**LMAN1L Lectin, mannose binding 1 like, Gallus gallus**

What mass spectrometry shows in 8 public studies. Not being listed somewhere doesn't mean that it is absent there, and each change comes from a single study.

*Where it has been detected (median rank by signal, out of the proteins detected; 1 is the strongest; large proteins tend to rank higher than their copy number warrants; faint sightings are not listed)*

* liver  rank 370 of 5300 (1 study)
* embryonic fibroblasts  rank 380 of 2300 (1 study)
* midbrain  rank 870 of 5800 (1 study)
* bursa of Fabricius (Gallus gallus with Reticuloendotheliosis virus)  rank 850 of 5600 (1 study)
* DT40 cells  rank 990 of 4100 (1 study)
* brain  rank 2800 of 6300 (1 study)

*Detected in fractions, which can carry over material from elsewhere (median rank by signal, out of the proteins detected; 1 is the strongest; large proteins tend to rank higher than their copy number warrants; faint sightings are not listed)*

* DT40 cells, chromatin  rank 1100 of 4200 (1 study)

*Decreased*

* resilient vs susceptible birds, 48 h after H7N1 HPAIV infection [blood plasma of Ross 308 broiler chickens]: quantified only in susceptible 48 h (n=2)

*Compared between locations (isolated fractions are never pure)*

* migrasomes (collagen) vs cell body [Gallus gallus embryo cells]: 4.6x higher (n=3)
* migrasomes (trypsin) vs cell body [Gallus gallus embryo cells]: 3.2x higher (n=2)